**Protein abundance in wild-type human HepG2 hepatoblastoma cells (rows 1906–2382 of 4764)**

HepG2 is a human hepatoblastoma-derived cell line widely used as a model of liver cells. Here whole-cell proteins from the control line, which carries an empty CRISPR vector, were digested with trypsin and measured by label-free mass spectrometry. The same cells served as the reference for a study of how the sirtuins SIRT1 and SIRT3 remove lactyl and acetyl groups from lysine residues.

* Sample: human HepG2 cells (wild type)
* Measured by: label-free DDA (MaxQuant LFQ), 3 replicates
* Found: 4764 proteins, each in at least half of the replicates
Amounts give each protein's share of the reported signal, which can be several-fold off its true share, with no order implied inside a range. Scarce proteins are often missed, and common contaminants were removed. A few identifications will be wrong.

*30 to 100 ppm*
symbol	description
ABCB7	Iron-sulfur clusters transporter ABCB7, mitochondrial
ABCD1	ATP-binding cassette sub-family D member 1
ABI1	Abl interactor 1
ACBD3	Golgi resident protein GCP60
ACSF3	Malonate--CoA ligase ACSF3, mitochondrial
ADAM9	Disintegrin and metalloproteinase domain-containing protein 9
AGFG1	Arf-GAP domain and FG repeat-containing protein 1
AGO2	Protein argonaute-2
AIP	AH receptor-interacting protein
ANXA4	Annexin A4
ANXA8L1/ANXA8	Annexin A8-like protein 1
AP1G1	AP-1 complex subunit gamma-1
AP2A2	AP-2 complex subunit alpha-2
AP3D1	AP-3 complex subunit delta-1
APEH	Acylamino-acid-releasing enzyme
APOO	MICOS complex subunit MIC26
APPL1	DCC-interacting protein 13-alpha
ARF6	ADP-ribosylation factor 6
ARHGAP17	Rho GTPase-activating protein 17
ARHGEF2	Rho guanine nucleotide exchange factor 2
ARMT1	Damage-control phosphatase ARMT1
ARPP19	cAMP-regulated phosphoprotein 19
ASH2L	Set1/Ash2 histone methyltransferase complex subunit ASH2
ATG3	Ubiquitin-like-conjugating enzyme ATG3
ATOX1	Copper transport protein ATOX1
ATP6AP1	V-type proton ATPase subunit S1
ATP6V0D1	V-type proton ATPase subunit d 1
ATP6V1D	V-type proton ATPase subunit D
ATP6V1H	V-type proton ATPase subunit H
ATPAF1	ATP synthase mitochondrial F1 complex assembly factor 1
AUP1	Lipid droplet-regulating VLDL assembly factor AUP1
BAZ1B	Tyrosine-protein kinase BAZ1B
BCAS2	Pre-mRNA-splicing factor SPF27
BCAT1	Branched-chain-amino-acid aminotransferase, cytosolic
BET1	BET1 homolog
BUD23	18S rRNA (guanine-N(7))-methyltransferase
BUD31	Protein BUD31 homolog
C19orf53	Leydig cell tumor 10 kDa protein homolog
C1orf122	Uncharacterized protein C1orf122
CAMK2G	Calcium/calmodulin-dependent protein kinase type II subunit gamma
CAP2	Adenylyl cyclase-associated protein 2
CAPN1	Calpain-1 catalytic subunit
CARS1	Cysteine--tRNA ligase, cytoplasmic
CARS2	Probable cysteine--tRNA ligase, mitochondrial
CBX5	Chromobox protein homolog 5
CCDC86	Coiled-coil domain-containing protein 86
CCNL1	Cyclin-L1
CD2BP2	CD2 antigen cytoplasmic tail-binding protein 2
CDC42BPB	Serine/threonine-protein kinase MRCK beta
CEBPB	CCAAT/enhancer-binding protein beta
CENPV	Centromere protein V
CHMP1B	Charged multivesicular body protein 1b
CHRAC1	Chromatin accessibility complex protein 1
CIAO2B	Cytosolic iron-sulfur assembly component 2B
CIRBP	Cold-inducible RNA-binding protein
CISD2	CDGSH iron-sulfur domain-containing protein 2
CKAP5	Cytoskeleton-associated protein 5
CLINT1	Clathrin interactor 1
CLNS1A	Methylosome subunit pICln
CLPB	Mitochondrial disaggregase
CNOT9	CCR4-NOT transcription complex subunit 9
CNPY3	Protein canopy homolog 3
COMMD9	COMM domain-containing protein 9
COPS4	COP9 signalosome complex subunit 4
COPS5	COP9 signalosome complex subunit 5
COX7A2L	Cytochrome c oxidase subunit 7A2-like, mitochondrial
CPOX	Oxygen-dependent coproporphyrinogen-III oxidase, mitochondrial
CRKL	Crk-like protein
CSTF3	Cleavage stimulation factor subunit 3
CTNNB1	Catenin beta-1
CTSA	Lysosomal protective protein
CUL1	Cullin-1
CYB5R1	NADH-cytochrome b5 reductase 1
DCPS	m7GpppX diphosphatase
DCTN1	Dynactin subunit 1
DDRGK1	DDRGK domain-containing protein 1
DDX20	Probable ATP-dependent RNA helicase DDX20
DECR1	2,4-dienoyl-CoA reductase [(3E)-enoyl-CoA-producing], mitochondrial
DHFR	Dihydrofolate reductase
DHRS4/DHRS4L2	Dehydrogenase/reductase SDR family member 4
DHRS7	Dehydrogenase/reductase SDR family member 7
DIAPH3	Protein diaphanous homolog 3
DIDO1	Death-inducer obliterator 1
DNAJB4	DnaJ homolog subfamily B member 4
DNAJC11	DnaJ homolog subfamily C member 11
DPY30	Protein dpy-30 homolog
DRAP1	Dr1-associated corepressor
DST	Dystonin
EIF2AK2	Interferon-induced, double-stranded RNA-activated protein kinase
EIF2B2	Translation initiation factor eIF2B subunit beta
EIF2B4	Translation initiation factor eIF2B subunit delta
EIF4A2	Eukaryotic initiation factor 4A-II
ELP1	Elongator complex protein 1
EMC10	ER membrane protein complex subunit 10
EMC2	ER membrane protein complex subunit 2
EMC6	ER membrane protein complex subunit 6
EMC7	Endoplasmic reticulum membrane protein complex subunit 7
ENG	Endoglin
ENY2	Transcription and mRNA export factor ENY2
EP400	E1A-binding protein p400
EPHA2	Ephrin type-A receptor 2
ERCC2	General transcription and DNA repair factor IIH helicase subunit XPD
ERG28	Ergosterol biosynthetic protein 28 homolog
ERGIC2	Endoplasmic reticulum-Golgi intermediate compartment protein 2
ERMP1	Endoplasmic reticulum metallopeptidase 1
EXOSC8	Exosome complex component RRP43
FAM136A	Protein FAM136A
FAM3C	Protein FAM3C
FAR1	Fatty acyl-CoA reductase 1
FBXL18	F-box/LRR-repeat protein 18
FDX1	Adrenodoxin, mitochondrial
FIP1L1	Pre-mRNA 3'-end-processing factor FIP1
FIS1	Mitochondrial fission 1 protein
FLAD1	FAD synthase
FMNL1	Formin-like protein 1
FNDC3A	Fibronectin type-III domain-containing protein 3A
FYN	Tyrosine-protein kinase Fyn
GAPVD1	GTPase-activating protein and VPS9 domain-containing protein 1
GCDH	Glutaryl-CoA dehydrogenase, mitochondrial
GDI1	Rab GDP dissociation inhibitor alpha
GEMIN5	Gem-associated protein 5
GFUS	GDP-L-fucose synthase
GID8	Glucose-induced degradation protein 8 homolog
GLE1	mRNA export factor GLE1
GLG1	Golgi apparatus protein 1
GLOD4	Glyoxalase domain-containing protein 4
GNA11	Guanine nucleotide-binding protein subunit alpha-11
GNPNAT1	Glucosamine 6-phosphate N-acetyltransferase
GON7	EKC/KEOPS complex subunit GON7
HCFC1	Host cell factor 1
HMOX2	Heme oxygenase 2
HNRNPLL	Heterogeneous nuclear ribonucleoprotein L-like
HSPA14	Heat shock 70 kDa protein 14
HTRA2	Serine protease HTRA2, mitochondrial
HYPK	Huntingtin-interacting protein K
IDH2	Isocitrate dehydrogenase [NADP], mitochondrial
IFT25	Intraflagellar transport protein 25 homolog
IGF2BP1	Insulin-like growth factor 2 mRNA-binding protein 1
IGF2R	Cation-independent mannose-6-phosphate receptor
ILK	Scaffold protein ILK
IMP4	U3 small nucleolar ribonucleoprotein protein IMP4
IMPA1	Inositol monophosphatase 1
IRF2BP1	Interferon regulatory factor 2-binding protein 1
ISCU	Iron-sulfur cluster assembly enzyme ISCU
ISOC1	Isochorismatase domain-containing protein 1
ITGA2	Integrin alpha-2
ITGB4	Integrin beta-4
ITPR1	Inositol 1,4,5-trisphosphate-gated calcium channel ITPR1
ITPR3	Inositol 1,4,5-trisphosphate-gated calcium channel ITPR3
KDM1A	Lysine-specific histone demethylase 1A
KDSR	3-ketodihydrosphingosine reductase
KGD4	Alpha-ketoglutarate dehydrogenase component 4
KIF1C	Kinesin-like protein KIF1C
KIF2C	Kinesin-like protein KIF2C
KIFBP	KIF-binding protein
KNOP1	Lysine-rich nucleolar protein 1
KRR1	KRR1 small subunit processome component homolog
LAMB1	Laminin subunit beta-1
LAMTOR1	Ragulator complex protein LAMTOR1
LANCL2	LanC-like protein 2
LDLR	Low-density lipoprotein receptor
LEO1	RNA polymerase-associated protein LEO1
LGALS3BP	Galectin-3-binding protein
LIMS1	LIM and senescent cell antigen-like-containing domain protein 1
LLPH	Protein LLP homolog
LMNB2	Lamin-B2
LPCAT2	Lysophosphatidylcholine acyltransferase 2
LRRFIP1	Leucine-rich repeat flightless-interacting protein 1
LRWD1	Leucine-rich repeat and WD repeat-containing protein 1
LSM14A	Protein LSM14 homolog A
LSS	Lanosterol synthase
LUZP1	Leucine zipper protein 1
LYRM7	Complex III assembly factor LYRM7
MAK16	Protein MAK16 homolog
MAP7D3	MAP7 domain-containing protein 3
MAZ	Myc-associated zinc finger protein
MBD3	Methyl-CpG-binding domain protein 3
MCMBP	Mini-chromosome maintenance complex-binding protein
MCU	Calcium uniporter protein, mitochondrial
ME1	NADP-dependent malic enzyme
METAP1	Methionine aminopeptidase 1
MFAP1	Microfibrillar-associated protein 1
MISP	Mitotic interactor and substrate of PLK1
MMS19	MMS19 nucleotide excision repair protein homolog
MOCOS	Molybdenum cofactor sulfurase
MORF4L2	Mortality factor 4-like protein 2
MPRIP	Myosin phosphatase Rho-interacting protein
MRPL15	Large ribosomal subunit protein uL15m
MRPL16	Large ribosomal subunit protein uL16m
MRPL17	Large ribosomal subunit protein bL17m
MRPL2	Large ribosomal subunit protein uL2m
MRPL27	Large ribosomal subunit protein bL27m
MRPL38	Large ribosomal subunit protein mL38
MRPL4	Large ribosomal subunit protein uL4m
MRPL44	Large ribosomal subunit protein mL44
MRPL45	Large ribosomal subunit protein mL45
MRPL46	Large ribosomal subunit protein mL46
MRPL47	Large ribosomal subunit protein uL29m
MRPL50	Large ribosomal subunit protein mL50
MRPL54	Large ribosomal subunit protein mL54
MRPL55	Large ribosomal subunit protein mL55
MRPL9	Large ribosomal subunit protein bL9m
MRPS11	Small ribosomal subunit protein uS11m
MRPS16	Small ribosomal subunit protein bS16m
MRPS18B	Small ribosomal subunit protein mS40
MRPS2	Small ribosomal subunit protein uS2m
MRPS26	Small ribosomal subunit protein mS26
MRPS28	Small ribosomal subunit protein bS1m
MRPS35	Small ribosomal subunit protein mS35
MRPS5	Small ribosomal subunit protein uS5m
MRPS9	Small ribosomal subunit protein uS9m
MRRF	Ribosome-recycling factor, mitochondrial
MSH2	DNA mismatch repair protein Msh2
MSI2	RNA-binding protein Musashi homolog 2
MT-CO1	Cytochrome c oxidase subunit 1
MTA1	Metastasis-associated protein MTA1
MTARC2	Mitochondrial amidoxime reducing component 2
MTCH1	Mitochondrial carrier homolog 1
MTHFD1L	Monofunctional C1-tetrahydrofolate synthase, mitochondrial
MTPAP	Poly(A) RNA polymerase, mitochondrial
MTX2	Metaxin-2
MYH14	Myosin-14
MYPN	Myopalladin
NARS2	Asparaginyl-tRNA synthetase
NCAPH	Condensin complex subunit 2
NCOR1	Nuclear receptor corepressor 1
NDC1	Nucleoporin NDC1
NDRG3	Protein NDRG3
NDUFA12	NADH dehydrogenase [ubiquinone] 1 alpha subcomplex subunit 12
NDUFA3	NADH dehydrogenase [ubiquinone] 1 alpha subcomplex subunit 3
NDUFAF3	NADH dehydrogenase [ubiquinone] 1 alpha subcomplex assembly factor 3
NDUFB8	NADH dehydrogenase [ubiquinone] 1 beta subcomplex subunit 8, mitochondrial
NDUFS5	NADH dehydrogenase [ubiquinone] iron-sulfur protein 5
NDUFS6	NADH dehydrogenase [ubiquinone] iron-sulfur protein 6, mitochondrial
NFIC	Nuclear factor 1 C-type
NFS1	Cysteine desulfurase
NFU1	NFU1 iron-sulfur cluster scaffold homolog, mitochondrial
NHP2	H/ACA ribonucleoprotein complex subunit 2
NKRF	NF-kappa-B-repressing factor
NOB1	RNA-binding protein NOB1
NOL11	Nucleolar protein 11
NOL6	Nucleolar protein 6
NOP10	H/ACA ribonucleoprotein complex subunit 3
NOP14	Nucleolar protein 14
NOP16	Nucleolar protein 16
NOP53	Ribosome biogenesis protein NOP53
NOP9	Nucleolar protein 9
NOSIP	Nitric oxide synthase-interacting protein
NPC1	NPC intracellular cholesterol transporter 1
NRDC	Nardilysin
NSF	Vesicle-fusing ATPase
NT5C2	Cytosolic purine 5'-nucleotidase
NT5E	5'-nucleotidase
NTPCR	Cancer-related nucleoside-triphosphatase
NUDCD1	NudC domain-containing protein 1
NUP153	Nuclear pore complex protein Nup153
NUP88	Nuclear pore complex protein Nup88
NVL	Nuclear valosin-containing protein-like
NXF1	Nuclear RNA export factor 1
OGFOD1	Prolyl 3-hydroxylase OGFOD1
OGT	UDP-N-acetylglucosamine--peptide N-acetylglucosaminyltransferase 110 kDa subunit
OPA1	Dynamin-like GTPase OPA1, mitochondrial
OS9	Protein OS-9
OSTF1	Osteoclast-stimulating factor 1
OXA1L	Mitochondrial inner membrane protein OXA1L
P3H1	Prolyl 3-hydroxylase 1
P4HA2	Prolyl 4-hydroxylase subunit alpha-2
PAK1IP1	p21-activated protein kinase-interacting protein 1
PALM2AKAP2	PALM2-AKAP2 fusion protein
PAPSS2	Bifunctional 3'-phosphoadenosine 5'-phosphosulfate synthase 2
PCBD1	Pterin-4-alpha-carbinolamine dehydratase
PCID2	PCI domain-containing protein 2
PCK2	Phosphoenolpyruvate carboxykinase [GTP], mitochondrial
PDCD11	Protein RRP5 homolog
PDE12	2',5'-phosphodiesterase 12
PDE3A	cGMP-inhibited 3',5'-cyclic phosphodiesterase 3A
PDS5A	Sister chromatid cohesion protein PDS5 homolog A
PFDN1	Prefoldin subunit 1
PGM2	Phosphopentomutase
PHF6	PHD finger protein 6
PHKB	Phosphorylase b kinase regulatory subunit beta
PHKG2	Phosphorylase b kinase gamma catalytic chain, liver/testis isoform
PI4K2A	Phosphatidylinositol 4-kinase type 2-alpha
PIGS	GPI-anchor transamidase component PIGS
PIGT	GPI-anchor transamidase component PIGT
PIK3C2A	Phosphatidylinositol 4-phosphate 3-kinase C2 domain-containing subunit alpha
PIP4K2C	Phosphatidylinositol 5-phosphate 4-kinase type-2 gamma
PIR	Pirin
PITPNB	Phosphatidylinositol transfer protein beta isoform
PITRM1	Presequence protease, mitochondrial
PKN2	Serine/threonine-protein kinase N2
PKP3	Plakophilin-3
PLA2G4A	Cytosolic phospholipase A2
PLD3	5'-3' exonuclease PLD3
PLK1	Serine/threonine-protein kinase PLK1
PMVK	Phosphomevalonate kinase
POLA2	DNA polymerase alpha subunit B
POLDIP3	Polymerase delta-interacting protein 3
POLR1A	DNA-directed RNA polymerase I subunit RPA1
POLR1G	DNA-directed RNA polymerase I subunit RPA34
POLR2A	DNA-directed RNA polymerase II subunit RPB1
POLR2H	DNA-directed RNA polymerases I, II, and III subunit RPABC3
POLR2I	DNA-directed RNA polymerase II subunit RPB9
POP1	Ribonucleases P/MRP protein subunit POP1
POP7	Ribonuclease P protein subunit p20
PPIC	Peptidyl-prolyl cis-trans isomerase C
PPIL1	Peptidyl-prolyl cis-trans isomerase-like 1
PPIL3	Peptidyl-prolyl cis-trans isomerase-like 3
PPME1	Protein phosphatase methylesterase 1
PPP1R13L	RelA-associated inhibitor
PPP1R14B	Protein phosphatase 1 regulatory subunit 14B
PPP1R8	Nuclear inhibitor of protein phosphatase 1
PPP2R1B	Serine/threonine-protein phosphatase 2A 65 kDa regulatory subunit A beta isoform
PPP3CA	Protein phosphatase 3 catalytic subunit alpha
PPP4R3A	Serine/threonine-protein phosphatase 4 regulatory subunit 3A
PPP6C	Serine/threonine-protein phosphatase 6 catalytic subunit
PRIM1	DNA primase small subunit
PRIM2	DNA primase large subunit
PROSER2	Proline and serine-rich protein 2
PRPSAP2	Phosphoribosyl pyrophosphate synthase-associated protein 2
PRSS21	Testisin
PSMD10	26S proteasome non-ATPase regulatory subunit 10
PSMD9	26S proteasome non-ATPase regulatory subunit 9
PSMF1	Proteasome inhibitor PI31 subunit
PSMG2	Proteasome assembly chaperone 2
PSMG3	Proteasome assembly chaperone 3
PSPC1	Paraspeckle component 1
PTBP3	Polypyrimidine tract-binding protein 3
PTDSS1	Phosphatidylserine synthase 1
PTPN1	Tyrosine-protein phosphatase non-receptor type 1
PTRHD1	Putative peptidyl-tRNA hydrolase PTRHD1
PTS	6-pyruvoyl tetrahydrobiopterin synthase
PWP1	Periodic tryptophan protein 1 homolog
PYM1	Partner of Y14 and mago
QPRT	Nicotinate-nucleotide pyrophosphorylase [carboxylating]
QSOX2	Sulfhydryl oxidase 2
RAB13	Ras-related protein Rab-13
RAB18	Ras-related protein Rab-18
RAB35	Ras-related protein Rab-35
RAB3GAP2	Rab3 GTPase-activating protein non-catalytic subunit
RAB9A	Ras-related protein Rab-9A
RABGGTB	Geranylgeranyl transferase type-2 subunit beta
RAD21	Double-strand-break repair protein rad21 homolog
RAD50	DNA repair protein RAD50
RANBP3	Ran-binding protein 3
RBFOX2/RBFOX1	RNA binding protein fox-1 homolog 2
RBM10	RNA-binding protein 10
RBM12B	RNA-binding protein 12B
RBM17	Splicing factor 45
RBM28	RNA-binding protein 28
RBM42	RNA-binding protein 42
RBMS1	RNA-binding motif, single-stranded-interacting protein 1
RCL1	RNA 3'-terminal phosphate cyclase-like protein
REEP4	Receptor expression-enhancing protein 4
RETSAT	All-trans-retinol 13,14-reductase
REXO2	Oligoribonuclease, mitochondrial
RFC2	Replication factor C subunit 2
RIDA	2-iminobutanoate/2-iminopropanoate deaminase
RMDN3	Regulator of microtubule dynamics protein 3
RNMT	mRNA cap guanine-N(7) methyltransferase
RPRD1A	Regulation of nuclear pre-mRNA domain-containing protein 1A
RPRD1B	Regulation of nuclear pre-mRNA domain-containing protein 1B
RRAS	Ras-related protein R-Ras
RRP15	RRP15-like protein
RRP7A	Ribosomal RNA-processing protein 7 homolog A
RRP9	U3 small nucleolar RNA-interacting protein 2
RSU1	Ras suppressor protein 1
SACM1L	Phosphatidylinositol-3-phosphatase SAC1
SART3	Spliceosome associated factor 3, U4/U6 recycling protein
SCO2	Protein SCO2 homolog, mitochondrial
SCRIB	Protein scribble homolog
SDF4	45 kDa calcium-binding protein
SDHC	Succinate dehydrogenase cytochrome b560 subunit, mitochondrial
SEC23B	Protein transport protein Sec23B
SEC24C	Protein transport protein Sec24C
SELENOH	Selenoprotein H
SEPHS1	Selenide, water dikinase 1
SEPTIN10	Septin-10
SGTA	Small glutamine-rich tetratricopeptide repeat-containing protein alpha
SH3GL1	Endophilin-A2
SH3GLB2	Endophilin-B2
SKIC3	Superkiller complex protein 3
SLC25A4	ADP/ATP translocase 1
SLC27A4	Long-chain fatty acid transport protein 4
SLC35E1	Solute carrier family 35 member E1
SLC38A5	Sodium-coupled neutral amino acid transporter 5
SLC39A6	Zinc transporter ZIP6
SLC43A3	Equilibrative nucleobase transporter 1
SLC44A2	Choline transporter-like protein 2
SLC4A1AP	Kanadaptin
SLTM	SAFB-like transcription modulator
SMAD2	Mothers against decapentaplegic homolog 2
SMARCC2	SWI/SNF complex subunit SMARCC2
SMN1	Survival motor neuron protein
SMNDC1	Survival of motor neuron-related-splicing factor 30
SMPD4	Sphingomyelin phosphodiesterase 4
SNX6	Sorting nexin-6
SNX9	Sorting nexin-9
SP1	Transcription factor Sp1
SPAG9	C-Jun-amino-terminal kinase-interacting protein 4
SPTLC1	Serine palmitoyltransferase 1
SRBD1	S1 RNA-binding domain-containing protein 1
SRP19	Signal recognition particle 19 kDa protein
STAM	Signal transducing adapter molecule 1
STRBP	Spermatid perinuclear RNA-binding protein
STRN	Striatin
STRN3	Striatin-3
STX7	Syntaxin-7
SUGP2	SURP and G-patch domain-containing protein 2
SUN2	SUN domain-containing protein 2
SUPT5H	Transcription elongation factor SPT5
SUPV3L1	ATP-dependent RNA helicase SUPV3L1, mitochondrial
SURF6	Surfeit locus protein 6
TAF15	TATA-binding protein-associated factor 2N
TARS2	Threonine--tRNA ligase, mitochondrial
TBC1D2	TBC1 domain family member 2A
TBC1D9B	TBC1 domain family member 9B
TES	Testin
TEX10	Testis-expressed protein 10
TFAP2A/TFAP2E/TFAP2B	Transcription factor AP-2-alpha
TFB2M	Dimethyladenosine transferase 2, mitochondrial
THOC1	THO complex subunit 1
THOC2	THO complex subunit 2
THOC5	THO complex subunit 5
TIMM23/TIMM23B	Mitochondrial import inner membrane translocase subunit Tim23
TIMM8A	Mitochondrial import inner membrane translocase subunit Tim8 A
TIPRL	TIP41-like protein
TJP2	Tight junction protein 2
TMED1	Transmembrane emp24 domain-containing protein 1
TMED3	Transmembrane emp24 domain-containing protein 3
TMED5	Transmembrane emp24 domain-containing protein 5
TMEM106B	Transmembrane protein 106B
TMEM11	Transmembrane protein 11, mitochondrial
TMEM214	Transmembrane protein 214
TMOD3	Tropomodulin-3
TPM1	Tropomyosin alpha-1 chain
TPP1	Tripeptidyl-peptidase 1
TRIM25	E3 ubiquitin/ISG15 ligase TRIM25
TRIP10	Cdc42-interacting protein 4
TRIP13	Pachytene checkpoint protein 2 homolog
TSNAX	Translin-associated protein X
TWF2	Twinfilin-2
TXNRD2	Thioredoxin reductase 2, mitochondrial
UBE2T	Ubiquitin-conjugating enzyme E2 T
UBIAD1	UbiA prenyltransferase domain-containing protein 1
UBL4A	Ubiquitin-like protein 4A
UBL5	Ubiquitin-like protein 5
UBTF	Nucleolar transcription factor 1
UCHL3	Ubiquitin carboxyl-terminal hydrolase isozyme L3
UFL1	E3 UFM1-protein ligase 1
UFM1	Ubiquitin-fold modifier 1
UGDH	UDP-glucose 6-dehydrogenase
UNC45A	Protein unc-45 homolog A
USO1	General vesicular transport factor p115
USP10	Ubiquitin carboxyl-terminal hydrolase 10
USP9X	Ubiquitin carboxyl-terminal hydrolase 9X
UTP14A	U3 small nucleolar RNA-associated protein 14 homolog A
UTP20	Small subunit processome component 20 homolog
VAMP7	Vesicle-associated membrane protein 7
VAV2	Guanine nucleotide exchange factor VAV2
VMP1	Vacuole membrane protein 1
VRK1	Serine/threonine-protein kinase VRK1
VTI1B	Vesicle transport through interaction with t-SNAREs homolog 1B
WASHC2A	WASH complex subunit 2A
WDHD1	WD repeat and HMG-box DNA-binding protein 1
WDR3	WD repeat-containing protein 3
WDR44	WD repeat-containing protein 44
WDR74	WD repeat-containing protein 74
WDR82	WD repeat-containing protein 82
YARS2	Tyrosine--tRNA ligase, mitochondrial
YIF1A	Protein YIF1A
YME1L1	ATP-dependent zinc metalloprotease YME1L1
YTHDC2	3'-5' RNA helicase YTHDC2
YTHDF3	YTH domain-containing family protein 3
ZC3H13	Zinc finger CCCH domain-containing protein 13
ZC3HAV1	Zinc finger CCCH-type antiviral protein 1
ZFR	Zinc finger RNA-binding protein